== Rat cerebral cortex seven days after transient middle cerebral artery occlusion versus sham ==

Rats underwent 2 h of middle cerebral artery occlusion, and blood flow was then restored for 7 days. Controls had sham surgery without occlusion. The right cortex from the damaged region was collected after saline perfusion and analysed by label-free LC-MS/MS of gel-sliced SDS-PAGE lanes.

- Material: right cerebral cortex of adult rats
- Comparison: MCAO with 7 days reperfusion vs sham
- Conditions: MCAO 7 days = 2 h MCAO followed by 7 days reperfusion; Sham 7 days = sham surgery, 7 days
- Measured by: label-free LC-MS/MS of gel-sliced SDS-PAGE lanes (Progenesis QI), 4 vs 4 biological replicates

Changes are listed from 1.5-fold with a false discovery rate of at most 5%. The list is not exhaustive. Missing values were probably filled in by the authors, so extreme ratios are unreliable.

Of 3929 proteins compared, 172 were higher and 55 lower in “MCAO 7 days” than in “Sham 7 days”.

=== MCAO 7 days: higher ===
Lyz2: 13×, 4/4 agree; Cd68: 10×, 4/4 agree; Ppic: 6.6×, 4/4 agree; Hspb1: 6×, 4/4 agree; Aif1: 5.5×, 4/4 agree; Gm2a: 5.3×, 4/4 agree; A0A0G2K586: 4.9×, 4/4 agree; B2m: 4.5×, 4/4 agree; S100a11: 4.5×, 4/4 agree; A2m: 4.4×, 4/4 agree; Gpnmb: 4.3×, 4/4 agree; Apoe: 4.1×, 4/4 agree; Ctsd: 4.1×, 4/4 agree.
Acp5: 4×, 4/4 agree; Lgals1: 3.8×, 4/4 agree; Serpinf1: 3.8×, 4/4 agree; Cst3: 3.6×, 4/4 agree; Arpc1b: 3.5×, 4/4 agree; Hbb-bs: 3.5×, 4/4 agree; Rbp1: 3.5×, 4/4 agree; A0A0H2UHK1: 3.5×, 4/4 agree; Clic1: 3.5×, 4/4 agree; Rpl30: 3.4×, 4/4 agree; Lgals3: 3.3×, 4/4 agree; Parp14: 3.3×, 4/4 agree; Htra1: 3.3×, 4/4 agree.
Lamp2: 3.3×, 4/4 agree; Fuca1: 3.3×, 4/4 agree; Capg: 3.2×, 4/4 agree; A0A0G2K9P4: 3.2×, 4/4 agree; Tax1bp3: 3.2×, 4/4 agree; Itgb2: 3.2×, 4/4 agree; Fbln1: 3.1×, 4/4 agree; Psap: 3.1×, 4/4 agree; Vim: 3.1×, 4/4 agree; Mgp: 3×, 4/4 agree; Mrc2: 3×, 4/4 agree; Ptprc: 2.9×, 4/4 agree; Alb: 2.9×, 4/4 agree.
H1-1: 2.9×, 4/4 agree; C1qb: 2.8×, 4/4 agree; Ctsz: 2.8×, 4/4 agree; Pcna: 2.8×, 4/4 agree; Entpd1: 2.8×, 4/4 agree; Col18a1: 2.8×, 4/4 agree; Myo1f: 2.8×, 4/4 agree; Arhgap45: 2.8×, 4/4 agree; Stom: 2.8×, 4/4 agree; Dnase2: 2.8×, 4/4 agree; Hnrnpm: 2.7×, 4/4 agree; Cxcl12: 2.7×, 4/4 agree; Dpp7: 2.7×, 4/4 agree.
Vamp8: 2.6×, 4/4 agree; Cotl1: 2.6×, 4/4 agree; Npc2: 2.6×, 4/4 agree; Npl: 2.6×, 4/4 agree; Kcna4: 2.6×, 4/4 agree; Anxa1: 2.6×, 4/4 agree; Fermt3: 2.6×, 4/4 agree; Gfap: 2.6×, 4/4 agree; Hspa8: 2.6×, 4/4 agree; Serpinh1: 2.5×, 4/4 agree; Aldh16a1: 2.5×, 4/4 agree; Parp1: 2.5×, 4/4 agree; Apod: 2.5×, 4/4 agree.
C1qa: 2.5×, 4/4 agree; Pltp: 2.5×, 4/4 agree; Igf2: 2.5×, 4/4 agree; Fabp7: 2.5×, 4/4 agree; Itih2: 2.5×, 4/4 agree; Ahnak: 2.4×, 4/4 agree; Hmox1: 2.4×, 4/4 agree; Lgals5: 2.4×, 4/4 agree; Fabp5: 2.4×, 4/4 agree; Q7TP24 (Signal recognition particle receptor subunit beta): 2.4×, 4/4 agree; A0A0G2K014: 2.3×, 4/4 agree; Bin2: 2.3×, 4/4 agree; ifitm3: 2.3×, 4/4 agree.
Ctsc: 2.3×, 4/4 agree; Glipr2: 2.3×, 4/4 agree; Clu: 2.3×, 4/4 agree; A0A0G2JUT0: 2.3×, 4/4 agree; Ttr: 2.3×, 4/4 agree; Tln1: 2.2×, 4/4 agree; Rgs10: 2.2×, 4/4 agree; Ints3: 2.2×, 4/4 agree; H4f3: 2.2×, 4/4 agree; Psme2: 2.2×, 4/4 agree; H1-5: 2.2×, 4/4 agree; Psme1: 2.2×, 4/4 agree; Anxa2: 2.2×, 4/4 agree.
Necap2: 2.2×, 4/4 agree; Csk: 2.2×, 4/4 agree; Des: 2.2×, 4/4 agree; Scpep1: 2.2×, 4/4 agree; Pfn1: 2.2×, 4/4 agree; Gmfg: 2.1×, 4/4 agree; A0A0H2UHT5: 2.1×, 4/4 agree; Serpina1: 2.1×, 4/4 agree; Tagln2: 2.1×, 4/4 agree; Rpl30l1: 2.1×, 4/4 agree; Grn: 2.1×, 4/4 agree; Ppp1r14b: 2.1×, 4/4 agree; Dera: 2.1×, 4/4 agree.
Gbp2: 2.1×, 4/4 agree; Cybb: 2.1×, 4/4 agree; Hspa1a: 2.1×, 4/4 agree; H4c2: 2.1×, 4/4 agree; Ppgb: 2.1×, 4/4 agree; Mx1/Mx3: 2.1×, 4/4 agree; Ptbp1: 2.1×, 4/4 agree; Vwa1: 2×, 4/4 agree; Cd44: 2×, 4/4 agree; Anxa3: 2×, 4/4 agree; Vasp: 2×, 4/4 agree; Emilin1: 2×, 4/4 agree; Col3a1: 2×, 4/4 agree.
Selenof: 2×, 4/4 agree; Ctss: 2×, 4/4 agree; Col6a1: 2×, 4/4 agree; Ptpn6: 2×, 4/4 agree; H1-6: 2×, 4/4 agree; Mlc1: 2×, 4/4 agree; Pnp: 2×, 4/4 agree; D4AEG2: 2×, 4/4 agree; Esyt1: 2×, 4/4 agree; Rbm3: 2×, 4/4 agree; H1-4: 1.9×, 4/4 agree; Pdia6: 1.9×, 4/4 agree; Hexb: 1.9×, 4/4 agree.
A0A0G2JYY8: 1.9×, 4/4 agree; Plcg2: 1.9×, 4/4 agree; Cstb: 1.9×, 4/4 agree; Ace: 1.9×, 4/4 agree; Comt: 1.9×, 4/4 agree; Ybx1: 1.9×, 4/4 agree; Scarb2: 1.8×, 4/4 agree; Rpl35al5: 1.8×, 4/4 agree; Fmnl1: 1.8×, 4/4 agree; Glb1: 1.8×, 4/4 agree; Galns: 1.8×, 4/4 agree; Vat1: 1.8×, 4/4 agree; Snu13: 1.8×, 4/4 agree.
Tgm2: 1.8×, 4/4 agree; Msn: 1.8×, 4/4 agree; H2bc1: 1.8×, 4/4 agree; Flnc: 1.8×, 4/4 agree; P4hb: 1.8×, 4/4 agree; Psmb10: 1.8×, 4/4 agree; Cp: 1.7×, 4/4 agree; Lgals3bp: 1.7×, 4/4 agree; Pgd: 1.7×, 4/4 agree; Serpinb1a: 1.7×, 4/4 agree; Hpx: 1.7×, 4/4 agree; Arsb: 1.7×, 4/4 agree; Anxa4: 1.7×, 4/4 agree.
Slc12a6: 1.7×, 4/4 agree; Cnn3: 1.7×, 4/4 agree; Rpl22: 1.7×, 4/4 agree; A0A0G2JY70: 1.7×, 4/4 agree; Itgb1: 1.6×, 4/4 agree; Eef1a1: 1.6×, 4/4 agree; Metap2: 1.6×, 4/4 agree; Col1a2: 1.6×, 4/4 agree; C0JPT7: 1.6×, 4/4 agree; C4b: 1.6×, 4/4 agree; Snrpd2: 1.6×, 4/4 agree; Sri: 1.6×, 4/4 agree; Ctsb: 1.6×, 4/4 agree.
Washc5: 1.6×, 4/4 agree; B2RYM8: 1.5×, 4/4 agree; Vps25: 1.5×, 4/4 agree.

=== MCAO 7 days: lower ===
Tsr2: 3.1×, 4/4 agree; Q78E94 (Na-Ca exchanger isoform NACA5): 2.9×, 4/4 agree; Ppp1r1b: 2.9×, 4/4 agree; Cracdl: 2.5×, 4/4 agree; Cplx2: 2.4×, 4/4 agree; B2RZ57: 2.4×, 4/4 agree; Sub1: 2.2×, 4/4 agree; Mt3: 2.1×, 4/4 agree; Col12a1: 2×, 4/4 agree; Pclo: 2×, 4/4 agree; Snca: 2×, 4/4 agree; Map2: 1.9×, 4/4 agree; Cpeb3: 1.9×, 4/4 agree; Smarcd1: 1.9×, 4/4 agree; Camsap3: 1.9×, 4/4 agree; Sfpq: 1.9×, 4/4 agree.
Sncb: 1.9×, 4/4 agree; Rph3a: 1.9×, 4/4 agree; Sfxn5: 1.9×, 4/4 agree; Tars3: 1.8×, 4/4 agree; Gstz1: 1.8×, 4/4 agree; Calb1: 1.8×, 4/4 agree; Uchl1: 1.8×, 4/4 agree; Wdr47: 1.8×, 4/4 agree; Slc1a2: 1.8×, 4/4 agree; Clpp: 1.7×, 4/4 agree; Vsnl1: 1.7×, 4/4 agree; Cdkl5: 1.7×, 4/4 agree; Stmn1: 1.7×, 4/4 agree; Tnik: 1.7×, 4/4 agree; Ldhb: 1.7×, 4/4 agree; Ahcyl1: 1.6×, 4/4 agree.
Gstm4: 1.6×, 4/4 agree; Eif4g3: 1.6×, 4/4 agree; Shank3: 1.6×, 4/4 agree; Map1a: 1.6×, 4/4 agree; Bltp3a: 1.6×, 4/4 agree; Pllp: 1.6×, 4/4 agree; Map6: 1.6×, 4/4 agree; Caskin1: 1.6×, 4/4 agree; Plxna4: 1.6×, 4/4 agree; Mink1: 1.6×, 4/4 agree; Shank2: 1.6×, 4/4 agree; Armc1: 1.6×, 4/4 agree; Chchd6: 1.6×, 4/4 agree; Rnf214: 1.6×, 4/4 agree; Sgta: 1.6×, 4/4 agree; Arhgef12: 1.6×, 4/4 agree.
Ywhah: 1.6×, 4/4 agree; Rab11fip5: 1.5×, 4/4 agree; Srcin1: 1.5×, 4/4 agree; Gstm1: 1.5×, 4/4 agree; Ubqln2: 1.5×, 4/4 agree; Kif21a: 1.5×, 4/4 agree; Eif4h: 1.5×, 4/4 agree.

The increases are dominated by microglia and macrophage markers and lysosomal proteins: CD68, AIF1, lysozyme, GPNMB, galectin-3, cathepsin D and LAMP2. The decreases include neuronal and synaptic proteins such as complexin-2, alpha- and beta-synuclein, calbindin, DARPP-32 (Ppp1r1b) and MAP2. Much of this reflects a shift in cell composition of the lesion, with neurons lost and immune cells infiltrating; the rise in hemoglobin beta suggests some blood remains in the damaged tissue.